# glycine--tRNA ligase (CHLRE_10g433000v5) in Chlamydomonas reinhardtii

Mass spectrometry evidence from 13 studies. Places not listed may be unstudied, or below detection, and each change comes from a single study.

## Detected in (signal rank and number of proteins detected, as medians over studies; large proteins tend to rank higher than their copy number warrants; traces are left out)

* cultured cells	no. 1200 of 2600 (11 studies, middle half 890 to 1300)

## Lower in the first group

* very low CO2 (24 h) vs high CO2, in CP12 deletion mutant — Chlamydomonas reinhardtii CC-4349 cells grown photoautotrophically — 1.6x (n=6)

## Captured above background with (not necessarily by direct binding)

* HA-tagged uL5 pull-down (chloramphenicol) vs untagged control pull-down — anti-HA pull-downs from Chlamydomonas reinhardtii cells — 7.2x (n=3)
* uL5c-HA pull-down vs untagged control, both after 15 min at 40 °C — anti-HA pull-downs of plastid ribosomes (uL5c-HA) from Chlamydomonas reinhardtii CC-1690 cells vs anti-HA pull-downs from Chlamydomonas reinhardtii CC-1690 cells without HA-tagged protein — 18x (n=3)